Drosophila melanogaster Dmel\CG31098 (CHK domain-containing protein)

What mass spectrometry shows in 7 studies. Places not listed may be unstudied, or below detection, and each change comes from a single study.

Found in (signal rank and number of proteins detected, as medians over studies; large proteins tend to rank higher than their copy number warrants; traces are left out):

• midgut; no. 1000 of 2400 (1 study)
• larva; no. 1800 of 5100 (2 studies, 1600 to 2000)
• prepupa; no. 2300 of 6900 (1 study)
• testis; no. 3100 of 5700 (1 study)
• head; no. 3000 of 5100 (2 studies, 2600 to 3500)

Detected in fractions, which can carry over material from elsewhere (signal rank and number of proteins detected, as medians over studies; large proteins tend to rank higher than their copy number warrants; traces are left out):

• L2-4 cells, cytoplasm; no. 790 of 3300 (1 study)

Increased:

• whole third instar Drosophila melanogaster larvae; heterozygous tim14 mutation vs mtDNA mutator alone: 1.5x (n=4)